Title: Rps9, Small ribosomal subunit protein uS4 in Rattus norvegicus

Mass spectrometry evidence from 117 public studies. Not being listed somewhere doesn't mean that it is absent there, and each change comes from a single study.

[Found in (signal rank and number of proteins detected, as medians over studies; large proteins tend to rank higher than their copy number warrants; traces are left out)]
heart primordium | rank 48 of 7200 (1 study)
primitive heart tube | rank 73 of 7100 (1 study)
oligodendrocyte precursor cells | rank 59 of 3400 (1 study)
INS-1 832/13 cells | rank 63 of 3200 (1 study)
submandibular gland | rank 94 of 4700 (1 study)
Sertoli cells | rank 100 of 4400 (1 study)
kidney tubules | rank 140 of 5900 (1 study)
glomerulus | rank 150 of 6200 (1 study)
RCS cells | rank 120 of 3400 (1 study)
spermatocytes | rank 150 of 4300 (1 study)
cultured neuronal cells | rank 200 of 6300 (1 study)
NR8383 cells | rank 150 of 3700 (2 studies, 130 to 170)
INS-1E cells | rank 200 of 6300 (2 studies, 110 to 290)
lung | rank 180 of 5100 (3 studies, 160 to 270)
INS-1 cells | rank 180 of 5000 (1 study)
spermatids | rank 190 of 4200 (1 study)
bone marrow mesenchymal stromal cells | rank 250 of 7300 (1 study)
atrial cardiomyocytes | rank 210 of 4400 (1 study)
prostate | rank 200 of 3900 (1 study)
biotube graft | rank 130 of 1600 (1 study)
testis | rank 190 of 3000 (4 studies, 120 to 300)
astrocytes | rank 180 of 2200 (2 studies, 120 to 250)
PC12 cells | rank 240 of 3600 (3 studies, 180 to 260)
cardiac fibroblasts | rank 220 of 2800 (1 study)
blood | rank 160 of 1400 (1 study)
skeletal muscle | rank 240 of 2600 (2 studies, 180 to 300)
NR8383 macrophages | rank 180 of 1300 (1 study)
liver microtissues | rank 150 of 880 (1 study)
kidney | rank 340 of 4000 (6 studies, 180 to 620)
ovary | rank 260 of 2400 (1 study)
thymus | rank 350 of 3800 (1 study)
periodontal ligament | rank 150 of 600 (1 study)
left ventricle | rank 440 of 5400 (1 study)
liver | rank 350 of 3300 (13 studies, middle half 230 to 550)
left atrium | rank 490 of 5600 (1 study)
heart ventricle | rank 300 of 2100 (1 study)
cardiomyocytes | rank 390 of 3500 (4 studies, 240 to 490)
C6 cells | rank 220 of 1100 (2 studies, 170 to 260)
spleen | rank 350 of 2600 (1 study)
cortical neurons | rank 400 of 3300 (2 studies, 320 to 480)
primary hepatocytes | rank 330 of 2200 (1 study)
right atrium | rank 540 of 5700 (1 study)
tendon | rank 120 of 220 (1 study)
right ventricle | rank 470 of 3200 (2 studies)
lateral septum | rank 520 of 3800 (1 study)
medial amygdala | rank 600 of 4500 (1 study)
cardiomyocyte-neuron co-culture | rank 450 of 2500 (1 study)
frontal cortex | rank 720 of 5800 (2 studies, 77 to 1400)
colon | rank 410 of 1800 (1 study)
trigeminal ganglion | rank 720 of 4800 (1 study)
cerebellum molecular layer | rank 750 of 5100 (1 study)
R28 cells | rank 700 of 4200 (1 study)
cerebral cortex | rank 710 of 3900 (1 study)
brain | rank 660 of 3200 (9 studies, middle half 480 to 720)
heart | rank 560 of 2100 (14 studies, middle half 500 to 690)
nucleus accumbens | rank 950 of 5900 (2 studies, 820 to 1100)
tibialis anterior muscle | rank 320 of 640 (1 study)
hippocampus | rank 830 of 4400 (9 studies, middle half 660 to 1000)
neurointermediate lobe of pituitary | rank 1100 of 7400 (2 studies, 670 to 1600)
cerebellar white matter | rank 930 of 4900 (1 study)
spinal cord | rank 1000 of 5500 (4 studies, 460 to 2300)
skin | rank 390 of 780 (1 study)
heart left ventricle | rank 820 of 3300 (4 studies, 330 to 890)
medial prefrontal cortex | rank 960 of 4500 (1 study)
bronchoalveolar lavage fluid | rank 500 of 1100 (1 study)
neocortex | rank 880 of 3300 (1 study)
muscle | rank 640 of 1400 (1 study)
plantaris muscle | rank 660 of 1100 (1 study)
cochlea | rank 1100 of 2000 (1 study)

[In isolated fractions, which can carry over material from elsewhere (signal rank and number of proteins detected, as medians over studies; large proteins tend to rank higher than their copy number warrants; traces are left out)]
liver, microsomes | rank 43 of 5400 (1 study)
INS-1E cells, membranes | rank 71 of 9300 (1 study)
INS-1E cells, nucleus | rank 74 of 9300 (1 study)
forebrain, nucleus | rank 72 of 850 (1 study)
INS-1E cells, cytoplasm | rank 230 of 6800 (1 study)
PC12 cells, culture medium | rank 160 of 1900 (1 study)
L6 myoblasts, membranes | rank 320 of 6200 (1 study)
spermatids, manchette | rank 180 of 1700 (1 study)
BxPC-3 cells, extracellular vesicles (Homo sapiens with Rattus norvegicus) | rank 150 of 960 (1 study)
brain, synaptic vesicles | rank 320 of 3200 (1 study)
hippocampus, synaptosomes | rank 260 of 2100 (1 study)
right ventricle, mitochondria | rank 410 of 2500 (1 study)
cultured neuronal cells, culture medium | rank 500 of 2900 (1 study)
cultured neurons, membranes | rank 530 of 2300 (1 study)
prefrontal cortex, synaptosomes | rank 460 of 1800 (1 study)

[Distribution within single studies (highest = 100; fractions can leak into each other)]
liver 100, testis 90, skeletal muscle 90, lung 81, down to heart 36
fractions of INS-1E cells: nucleus 100, membranes 49, whole 36, cytoplasm 28

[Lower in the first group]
3 days of differentiation vs undifferentiated myoblasts — membrane-enriched fraction of rat L6 myoblast cell line differentiated into myotubes — 1.8-fold (n=3)
7-day myotubes vs undifferentiated myoblasts — membrane-enriched fraction of rat L6 myoblast cell line differentiated into myotubes — 1.9-fold (n=3)

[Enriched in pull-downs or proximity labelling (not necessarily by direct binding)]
Lys63-ubiquitin pull-down vs control pull-down — pull-downs from primary rat cortical neuron cultures — 7-fold (n=3)

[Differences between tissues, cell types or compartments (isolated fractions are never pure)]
synaptic vesicle fraction vs synaptosome fraction — Rattus norvegicus brain — 2-fold higher (n=3)
brain vs liver — Rattus norvegicus — 1.6-fold lower (n=3)
cytoplasm vs total lysate — Rattus norvegicus INS-1E cells — 1.7-fold lower (n=3)
nucleus vs total lysate — Rattus norvegicus INS-1E cells — 2.5-fold higher (n=3)
lung vs kidney — Rattus norvegicus — 1.6-fold lower (n=4)
skeletal muscle vs liver, both fresh frozen — Rattus norvegicus — 3.7-fold lower (n=4)
skeletal muscle vs heart — Rattus norvegicus — 2.9-fold higher (n=8, technical repeats)